# Histone H2A (H2AC5), Equus caballus [A0A3Q2HUU3]

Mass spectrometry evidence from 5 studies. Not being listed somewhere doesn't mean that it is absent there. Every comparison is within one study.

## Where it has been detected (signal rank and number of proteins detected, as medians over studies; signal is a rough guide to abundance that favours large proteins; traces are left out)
* synovial fluid  rank 260 of 670 (1 study)
* dental pulp  rank 520 of 880 (1 study)
* endometrium  rank 1200 of 2000 (1 study)
* myofibroblasts  rank 1800 of 3200 (1 study)

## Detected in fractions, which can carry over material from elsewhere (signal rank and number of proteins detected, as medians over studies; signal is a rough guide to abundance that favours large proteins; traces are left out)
* co-culture, culture medium  rank 120 of 600 (1 study)
* superficial digital flexor tendon, interfascicular matrix  rank 98 of 370 (1 study)